# Uncharacterized protein (PF3D7_1002900), Plasmodium falciparum

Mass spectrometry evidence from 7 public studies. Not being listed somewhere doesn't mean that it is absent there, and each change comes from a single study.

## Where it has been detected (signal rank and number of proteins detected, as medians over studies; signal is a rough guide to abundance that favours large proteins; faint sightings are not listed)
• gametocytes: #150 of 4300 (1 study)
• cultured cells (Plasmodium falciparum with Homo sapiens): #200 of 2500 (1 study)
• stage V gametocytes: #310 of 2300 (1 study)
• asexual blood stage (Plasmodium falciparum with Homo sapiens): #970 of 5900 (1 study)
• cultured cells: #880 of 3800 (2 studies, 470 to 1300)

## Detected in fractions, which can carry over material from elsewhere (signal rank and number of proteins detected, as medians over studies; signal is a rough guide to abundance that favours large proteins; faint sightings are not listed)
• gametocytes, 25-35% sucrose fraction: #62 of 1600 (1 study)
• gametocytes, 35-45% sucrose fraction: #68 of 1700 (1 study)
• gametocytes, 45-60% sucrose fraction: #86 of 1700 (1 study)

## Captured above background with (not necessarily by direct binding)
• streptavidin pull-downs from Plasmodium falciparum 3D7 blood-stage parasites expressing 2xFKBP-PfVAP and FRB-miniTurbo; rapalog-induced miniTurbo recruitment to PfVAP vs no rapalog: 2.5x (n=3)